**YJR124C (Uncharacterized membrane protein YJR124C) in Saccharomyces cerevisiae [P47159]**

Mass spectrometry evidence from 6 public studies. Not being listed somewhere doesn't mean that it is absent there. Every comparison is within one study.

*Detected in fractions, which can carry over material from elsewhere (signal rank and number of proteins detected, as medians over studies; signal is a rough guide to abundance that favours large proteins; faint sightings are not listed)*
cultured cells, vacuolar membrane [rank 600 of 2600 (1 study)]

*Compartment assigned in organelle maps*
vacuole [yeast cells]

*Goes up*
nitrogen limitation (C/N 30) vs carbon limitation [Saccharomyces cerevisiae chemostat cultures at dilution rate 0.2 per hour]: 1.3-fold (n=2)
nitrogen limitation (C/N 50) vs carbon limitation [Saccharomyces cerevisiae chemostat cultures at dilution rate 0.2 per hour]: 1.3-fold (n=2)
2 h recovery vs YPE growth, wild type [Saccharomyces cerevisiae cells]: 2.5-fold (n=3)
desiccated and rehydrated soluble fraction vs total lysate [clarified lysate of Saccharomyces cerevisiae BY4742 cells from log-phase culture]: 5.6-fold (n=3)